60S ribosomal protein L17, putative (PBANKA_1364200), Plasmodium berghei

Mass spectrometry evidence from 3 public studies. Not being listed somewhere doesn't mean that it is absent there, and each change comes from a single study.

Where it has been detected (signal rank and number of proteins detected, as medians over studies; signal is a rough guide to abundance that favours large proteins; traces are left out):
• zygotes	#410 of 1200 (1 study)
• schizonts	#490 of 1800 (1 study)

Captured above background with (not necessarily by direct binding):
• anti-RFP pull-downs from Plasmodium berghei ANKA schizonts | mCherry-PP1c pull-down vs wild-type control pull-down | 4.3x (n=5)